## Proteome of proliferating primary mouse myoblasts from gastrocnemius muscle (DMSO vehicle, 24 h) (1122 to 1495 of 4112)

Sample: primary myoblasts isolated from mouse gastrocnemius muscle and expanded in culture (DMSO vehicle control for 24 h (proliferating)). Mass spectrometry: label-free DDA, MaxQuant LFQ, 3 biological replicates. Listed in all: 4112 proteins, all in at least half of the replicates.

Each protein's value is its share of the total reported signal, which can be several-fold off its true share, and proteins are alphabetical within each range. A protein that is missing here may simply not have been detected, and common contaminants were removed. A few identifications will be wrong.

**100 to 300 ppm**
Actr1b Beta-centractin
Adrm1 Proteasomal ubiquitin receptor ADRM1
Ahctf1 Protein ELYS
Aimp1 Aminoacyl tRNA synthase complex-interacting multifunctional protein 1
Ak3 GTP:AMP phosphotransferase AK3, mitochondrial
Anp32a Acidic leucine-rich nuclear phosphoprotein 32 family member A
Apex1 DNA repair nuclease/redox regulator APEX1
Arpc3 Actin-related protein 2/3 complex subunit 3
Atp5mj ATP synthase F(0) complex subunit j, mitochondrial
Camk2g Calcium/calmodulin-dependent protein kinase type II subunit gamma
Capns1 Calpain small subunit 1
Cd82 CD82 antigen
Cdc37 Hsp90 co-chaperone Cdc37
Cdh2 Cadherin-2
Clptm1 Putative lipid scramblase CLPTM1
Col6a3 Collagen alpha-3(VI) chain
Coro1b Coronin-1B
Cryab Alpha-crystallin B chain
Cspg4 Chondroitin sulfate proteoglycan 4
Ctps1 CTP synthase 1
Cyb5a Cytochrome b5
Cyb5r1 NADH-cytochrome b5 reductase 1
Ddx24 ATP-dependent RNA helicase DDX24
Ddx47 Probable ATP-dependent RNA helicase DDX47
Dhrs1 Dehydrogenase/reductase SDR family member 1
Dnm1l Dynamin-1-like protein
Eloc Elongin-C
Etfdh Electron transfer flavoprotein-ubiquinone oxidoreductase, mitochondrial
Fabp5 Fatty acid-binding protein 5
Farsa Phenylalanine--tRNA ligase alpha subunit
Fkbp9 Peptidyl-prolyl cis-trans isomerase FKBP9
Flii Protein flightless-1 homolog
Gaa Lysosomal alpha-glucosidase
Gar1 H/ACA ribonucleoprotein complex subunit 1
Gcn1 Stalled ribosome sensor GCN1
Golga2 Golgin subfamily A member 2
Hdgf Hepatoma-derived growth factor
Hmox2 Heme oxygenase 2
Ivd Isovaleryl-CoA dehydrogenase, mitochondrial
Kpna3 Importin subunit alpha-4
Man2a1 Alpha-mannosidase 2
Maoa Amine oxidase [flavin-containing] A
Mapre1 Microtubule-associated protein RP/EB family member 1
Mia3 Transport and Golgi organization protein 1 homolog
Mrps9 Small ribosomal subunit protein uS9m
Myo5a Unconventional myosin-Va
Ndufa13 NADH dehydrogenase [ubiquinone] 1 alpha subcomplex subunit 13
Ndufs8 NADH dehydrogenase [ubiquinone] iron-sulfur protein 8, mitochondrial
Nip7 60S ribosome subunit biogenesis protein NIP7 homolog
Nop14 Nucleolar protein 14
Nsfl1c NSFL1 cofactor p47
Nsun2 RNA cytosine C(5)-methyltransferase NSUN2
Nudc Nuclear migration protein nudC
Nup50 Nuclear pore complex protein Nup50
P10404 MLV-related proviral Env polyprotein
Ppic Peptidyl-prolyl cis-trans isomerase C
Prpf31 U4/U6 small nuclear ribonucleoprotein Prp31
Ptcd3 Small ribosomal subunit protein mS39
Ptgr3 Prostaglandin reductase-3
Ptrh2 Peptidyl-tRNA hydrolase 2, mitochondrial
Pwp2 Periodic tryptophan protein 2 homolog
Rae1 mRNA export factor
Rbm15 RNA-binding protein 15
Rbm17 Splicing factor 45
Rpa1 Replication protein A 70 kDa DNA-binding subunit
Sart3 Spliceosome associated factor 3, U4/U6 recycling protein
Scp2 Sterol carrier protein 2
Sec23a Protein transport protein Sec23A
Sec62 Translocation protein SEC62
Sf3b6 Splicing factor 3B subunit 6
Slc25a10 Mitochondrial dicarboxylate carrier
Snrpf Small nuclear ribonucleoprotein F
Soat1 Sterol O-acyltransferase 1
Sri Sorcin
Sun1 SUN domain-containing protein 1
Tmed2 Transmembrane emp24 domain-containing protein 2
Tmx3 Protein disulfide-isomerase TMX3
Tnnt3 Troponin T, fast skeletal muscle
Ube2n Ubiquitin-conjugating enzyme E2 N
Uqcr10 Cytochrome b-c1 complex subunit 9
Utp14a U3 small nucleolar RNA-associated protein 14 homolog A
Vasp Vasodilator-stimulated phosphoprotein
Wdr46 WD repeat-containing protein 46

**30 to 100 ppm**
Aatf Protein AATF
Abce1 ATP-binding cassette sub-family E member 1
Abcf1 ATP-binding cassette sub-family F member 1
Abracl Costars family protein ABRACL
Acbd3 Golgi resident protein GCP60
Acot7 Cytosolic acyl coenzyme A thioester hydrolase
Adpgk ADP-dependent glucokinase
Adss2 Adenylosuccinate synthetase isozyme 2
Afg2a ATPase family gene 2 protein homolog A
Afg3l2 Mitochondrial inner membrane m-AAA protease component AFG3L2
Ahcyl1/Ahcyl2 S-adenosylhomocysteine hydrolase-like protein 1
Ahsa1 Activator of 90 kDa heat shock protein ATPase homolog 1
Akap8 A-kinase anchor protein 8
Akr1a1 Aldo-keto reductase family 1 member A1
Anp32b Acidic leucine-rich nuclear phosphoprotein 32 family member B
Ap2a1 AP-2 complex subunit alpha-1
Ap2m1 AP-2 complex subunit mu
Aqr RNA helicase aquarius
Arid1a AT-rich interactive domain-containing protein 1A
Arl8b ADP-ribosylation factor-like protein 8B
Atl3 Atlastin-3
Atp13a1 Endoplasmic reticulum transmembrane helix translocase
Atp1b1 Sodium/potassium-transporting ATPase subunit beta-1
Atrx Transcriptional regulator ATRX
Aup1 Lipid droplet-regulating VLDL assembly factor AUP1
Bcas2 Pre-mRNA-splicing factor SPF27
Bri3bp BRI3-binding protein
Bud31 Protein BUD31 homolog
Bysl Bystin
Capg Macrophage-capping protein
Casq2 Calsequestrin-2
Cav1 Caveolin-1
Cd151 CD151 antigen
Celf1 CUGBP Elav-like family member 1
Cers2 Ceramide synthase 2
Chd1 Chromodomain-helicase-DNA-binding protein 1
Cisd1 CDGSH iron-sulfur domain-containing protein 1
Ckap5 Cytoskeleton-associated protein 5
Clpp ATP-dependent Clp protease proteolytic subunit, mitochondrial
Cops2 COP9 signalosome complex subunit 2
Cops4 COP9 signalosome complex subunit 4
Cox7a2 Cytochrome c oxidase subunit 7A2, mitochondrial
Cpne3 Copine-3
Cpq Carboxypeptidase Q
Cpsf1 Cleavage and polyadenylation specificity factor subunit 1
Crip1 Cysteine-rich protein 1
Crtap Cartilage-associated protein
Csnk2b Casein kinase II subunit beta
Cstf1 Cleavage stimulation factor subunit 1
Cstf2 Cleavage stimulation factor subunit 2
Ctcf Transcriptional repressor CTCF
Cul4b Cullin-4B
Cux1 Homeobox protein cut-like 1
Dad1 Dolichyl-diphosphooligosaccharide--protein glycosyltransferase subunit DAD1
Dcaf13 DDB1- and CUL4-associated factor 13
Dctn1 Dynactin subunit 1
Dctn2 Dynactin subunit 2
Ddx54 ATP-dependent RNA helicase DDX54
Ddx56 Probable ATP-dependent RNA helicase DDX56
Dhrs4 Dehydrogenase/reductase SDR family member 4
Dis3 Exosome complex exonuclease RRP44
Dnajc11 DnaJ homolog subfamily C member 11
Dpp3 Dipeptidyl peptidase 3
Dpy30 Protein dpy-30 homolog
Dync1li1 Cytoplasmic dynein 1 light intermediate chain 1
Edc4 Enhancer of mRNA-decapping protein 4
Edf1 Endothelial differentiation-related factor 1
Ehd4 EH domain-containing protein 4
Eif2a Eukaryotic translation initiation factor 2A
Eif3k Eukaryotic translation initiation factor 3 subunit K
Eif5 Eukaryotic translation initiation factor 5
Elob Elongin-B
Emc2 ER membrane protein complex subunit 2
Emc8 ER membrane protein complex subunit 8
Erlin2 Erlin-2
Farsb Phenylalanine--tRNA ligase beta subunit
Fip1l1 Pre-mRNA 3'-end-processing factor FIP1
Fkbp3 Peptidyl-prolyl cis-trans isomerase FKBP3
Fkbp8 Peptidyl-prolyl cis-trans isomerase FKBP8
Gatad2a Transcriptional repressor p66 alpha
Gatad2b Transcriptional repressor p66-beta
Gatd3 Glutamine amidotransferase-like class 1 domain-containing protein 3, mitochondrial
Gbp9 Guanylate-binding protein 9
Glrx3 Glutaredoxin-3
Glyr1 Cytokine-like nuclear factor N-PAC
Gmps GMP synthase [glutamine-hydrolyzing]
Gna11 Guanine nucleotide-binding protein subunit alpha-11
Gns N-acetylglucosamine-6-sulfatase
Got1 Aspartate aminotransferase, cytoplasmic
Gpam Glycerol-3-phosphate acyltransferase 1, mitochondrial
Gstm1 Glutathione S-transferase Mu 1
Gtf2i General transcription factor II-I
Gtf3c1 General transcription factor 3C polypeptide 1
Gusb Beta-glucuronidase
H6pd GDH/6PGL endoplasmic bifunctional protein
Hccs Holocytochrome c-type synthase
Hip1 Huntingtin-interacting protein 1
Hm13 Signal peptide peptidase
Hmgcs1 Hydroxymethylglutaryl-CoA synthase, cytoplasmic
Hpcal1 Hippocalcin-like protein 1
Htra2 Serine protease HTRA2, mitochondrial
Idh1 Isocitrate dehydrogenase [NADP] cytoplasmic
Ik Protein Red
Ints1 Integrator complex subunit 1
Ints3 Integrator complex subunit 3
Irf2bpl Probable E3 ubiquitin-protein ligase IRF2BPL
Itga3 Integrin alpha-3
Itgav Integrin alpha-V
Kdm1a Lysine-specific histone demethylase 1A
Klhl41 Kelch-like protein 41
Larp1 La-related protein 1
Larp4 La-related protein 4
Larp7 La-related protein 7
Las1l Ribosomal biogenesis protein LAS1L
Ldlr Low-density lipoprotein receptor
Lmf2 Lipase maturation factor 2
Lsm8 U6 snRNA-associated Sm-like protein LSm8
Luc7l2 Putative RNA-binding protein Luc7-like 2
M6pr Cation-dependent mannose-6-phosphate receptor
Mak16 Protein MAK16 homolog
Mapk1 Mitogen-activated protein kinase 1
Marcksl1 MARCKS-related protein
Mest Mesoderm-specific transcript protein
Metap1 Methionine aminopeptidase 1
Mix23 Protein MIX23
Mphosph10 U3 small nucleolar ribonucleoprotein protein MPP10
Mrpl1 Large ribosomal subunit protein uL1m
Mrpl10 Large ribosomal subunit protein uL10m
Mrpl13 Large ribosomal subunit protein uL13m
Mrpl22 Large ribosomal subunit protein uL22m
Mrpl3 Large ribosomal subunit protein uL3m
Mrpl39 Large ribosomal subunit protein mL39
Mrpl45 Large ribosomal subunit protein mL45
Mrpl9 Large ribosomal subunit protein bL9m
Mrps23 Small ribosomal subunit protein mS23
Mrps26 Small ribosomal subunit protein mS26
Mrps31 Small ribosomal subunit protein mS31
Mrps34 Small ribosomal subunit protein mS34
Mrps35 Small ribosomal subunit protein mS35
Mrps5 Small ribosomal subunit protein uS5m
Mrps6 Small ribosomal subunit protein bS6m
Mrps7 Small ribosomal subunit protein uS7m
Mtatp8 ATP synthase F(0) complex subunit 8
Mtx1 Metaxin-1
Myadm Myeloid-associated differentiation marker
Myh7 Myosin-7
Myh8 Myosin-8
Myo18a Unconventional myosin-XVIIIa
Myo1b Unconventional myosin-Ib
Nap1l4 Nucleosome assembly protein 1-like 4
Ncstn Nicastrin
Ndufa7 NADH dehydrogenase [ubiquinone] 1 alpha subcomplex subunit 7
Ndufaf2 NADH dehydrogenase [ubiquinone] 1 alpha subcomplex assembly factor 2
Ndufb4 NADH dehydrogenase [ubiquinone] 1 beta subcomplex subunit 4
Ndufb5 NADH dehydrogenase [ubiquinone] 1 beta subcomplex subunit 5, mitochondrial
Ndufc2 NADH dehydrogenase [ubiquinone] 1 subunit C2
Ndufs4 NADH dehydrogenase [ubiquinone] iron-sulfur protein 4, mitochondrial
Ndufs5 NADH dehydrogenase [ubiquinone] iron-sulfur protein 5
Ndufs7 NADH dehydrogenase [ubiquinone] iron-sulfur protein 7, mitochondrial
Nfu1 NFU1 iron-sulfur cluster scaffold homolog, mitochondrial
Nhp2 H/ACA ribonucleoprotein complex subunit 2
Niban2 Protein Niban 2
Nmt1 Glycylpeptide N-tetradecanoyltransferase 1
Nnt NAD(P) transhydrogenase, mitochondrial
Noc2l Nucleolar complex protein 2 homolog
Nol11 Nucleolar protein 11
Nop10 H/ACA ribonucleoprotein complex subunit 3
Npepps Puromycin-sensitive aminopeptidase
Nsf Vesicle-fusing ATPase
Nt5dc2 5'-nucleotidase domain containing 2
Nufip2 FMR1-interacting protein NUFIP2
Nup107 Nuclear pore complex protein Nup107
Nup214 Nuclear pore complex protein Nup214
Nup35 Nucleoporin NUP35
Nup37 Nucleoporin Nup37
Nup62 Nuclear pore glycoprotein p62
Nup85 Nuclear pore complex protein Nup85
Nvl Nuclear valosin-containing protein-like
Ociad2 OCIA domain-containing protein 2
Odf2l Protein BCAP
Ogt UDP-N-acetylglucosamine--peptide N-acetylglucosaminyltransferase 110 kDa subunit
Oxct1 Succinyl-CoA:3-ketoacid coenzyme A transferase 1, mitochondrial
P3h1 Prolyl 3-hydroxylase 1
Pafah1b1 Platelet-activating factor acetylhydrolase IB subunit beta
Pak1 Serine/threonine-protein kinase PAK 1
Pak1ip1 p21-activated protein kinase-interacting protein 1
Pakap PALM2-AKAP2 fusion protein
Palld Palladin
Pbxip1 Pre-B-cell leukemia transcription factor-interacting protein 1
Pdcd6 Programmed cell death protein 6
Pdhx Pyruvate dehydrogenase protein X component, mitochondrial
Pgrmc2 Membrane-associated progesterone receptor component 2
Phip PH-interacting protein
Pigs GPI-anchor transamidase component PIGS
Plaa Phospholipase A-2-activating protein
Pld3 5'-3' exonuclease PLD3
Poglut2 Protein O-glucosyltransferase 2
Polr2e DNA-directed RNA polymerases I, II, and III subunit RPABC1
Ppan Suppressor of SWI4 1 homolog
Ppfibp1 Liprin-beta-1
Ppp1cb Serine/threonine-protein phosphatase PP1-beta catalytic subunit
Ppp1r14b Protein phosphatase 1 regulatory subunit 14B
Preb Guanine nucleotide-exchange factor SEC12
Prkar1a cAMP-dependent protein kinase type I-alpha regulatory subunit
Prkar2b cAMP-dependent protein kinase type II-beta regulatory subunit
Pspc1 Paraspeckle component 1
Ptbp3 Polypyrimidine tract-binding protein 3
Ptges2 Prostaglandin E synthase 2
Qki KH domain-containing RNA-binding protein QKI
Rab21 Ras-related protein Rab-21
Rad50 DNA repair protein RAD50
Rasa3 Ras GTPase-activating protein 3
Rbfox2/Rbfox1 RNA binding protein fox-1 homolog 2
Rbm10 RNA-binding protein 10
Rbm22 Pre-mRNA-splicing factor RBM22
Rdx Radixin
Reep5 Receptor expression-enhancing protein 5
Rer1 Protein RER1
Rexo4 RNA exonuclease 4
Rhog Rho-related GTP-binding protein RhoG
Rnf40 E3 ubiquitin-protein ligase BRE1B
Rnps1 RNA-binding protein with serine-rich domain 1
Rpl7l1 Large ribosomal subunit protein uL30-like 1
Rrm1 Ribonucleoside-diphosphate reductase large subunit
Rrp1b Ribosomal RNA processing protein 1 homolog B
Rtn2 Reticulon-2
Rtn3 Reticulon-3
Scamp3 Secretory carrier-associated membrane protein 3
Scpep1 Retinoid-inducible serine carboxypeptidase
Sdhc Succinate dehydrogenase cytochrome b560 subunit, mitochondrial
Sec13 Protein SEC13 homolog
Seh1l Nucleoporin SEH1
Serpinf1 Pigment epithelium-derived factor
Sf3b4 Splicing factor 3B subunit 4
Sf3b5 Splicing factor 3B subunit 5
Sfxn1 Sideroflexin-1
Sfxn3 Sideroflexin-3
Slc16a1 Monocarboxylate transporter 1
Slc25a13 Electrogenic aspartate/glutamate antiporter SLC25A13, mitochondrial
Slc29a1 Equilibrative nucleoside transporter 1
Slc39a7 Zinc transporter SLC39A7
Smarce1 SWI/SNF-related matrix-associated actin-dependent regulator of chromatin subfamily E member 1
Smc2 Structural maintenance of chromosomes protein 2
Snx1 Sorting nexin-1
Snx5 Sorting nexin-5
Spg7 Mitochondrial inner membrane m-AAA protease component paraplegin
Spp1 Osteopontin
Srrm1 Serine/arginine repetitive matrix protein 1
Srsf11 Serine and arginine-rich splicing factor 11
Sumo2 Small ubiquitin-related modifier 2
Supt5h Transcription elongation factor SPT5
Surf4 Surfeit locus protein 4
Surf6 Surfeit locus protein 6
Syne3 Nesprin-3
Taf15 TAF15 RNA polymerase II, TATA box binding protein (TBP)-associated factor
Tes Testin
Tex10 Testis-expressed protein 10
Thoc1 THO complex subunit 1
Thoc2 THO complex subunit 2
Tjp1 Tight junction protein 1
Tm9sf4 Transmembrane 9 superfamily member 4
Tmem109 Voltage-gated monoatomic cation channel TMEM109
Tmem33 Transmembrane protein 33
Tmx1 Thioredoxin-related transmembrane protein 1
Tnnc1 Troponin C, slow skeletal and cardiac muscles
Tnnt2 Troponin T, cardiac muscle
Tomm20 Mitochondrial import receptor subunit TOM20 homolog
Tor1aip1 Torsin-1A-interacting protein 1
Tpm3 Tropomyosin alpha-3 chain
Tsfm Elongation factor Ts, mitochondrial
Txn2 Thioredoxin, mitochondrial
Txndc12 Thioredoxin domain-containing protein 12
Ubl4a Ubiquitin-like protein 4A
Ubxn4 UBX domain-containing protein 4
Uchl5 Ubiquitin carboxyl-terminal hydrolase isozyme L5
Uhrf1 E3 ubiquitin-protein ligase UHRF1
Usp38 Ubiquitin carboxyl-terminal hydrolase 38
Usp39 Ubiquitin carboxyl-terminal hydrolase 39
Utp15 U3 small nucleolar RNA-associated protein 15 homolog
Utp3 Something about silencing protein 10
Utp4 U3 small nucleolar RNA-associated protein 4 homolog
Vamp3/Vamp2 Vesicle-associated membrane protein 3
Vat1 Synaptic vesicle membrane protein VAT-1 homolog
Wdr5 WD repeat-containing protein 5
Wdr75 WD repeat-containing protein 75
Yars2 Tyrosine--tRNA ligase, mitochondrial
Ylpm1 YLP motif-containing protein 1
Zc3h14 Zinc finger CCCH domain-containing protein 14
Zc3h18 Zinc finger CCCH domain-containing protein 18
Zc3h7b Zinc finger CCCH type containing 7B
Zmpste24 CAAX prenyl protease 1 homolog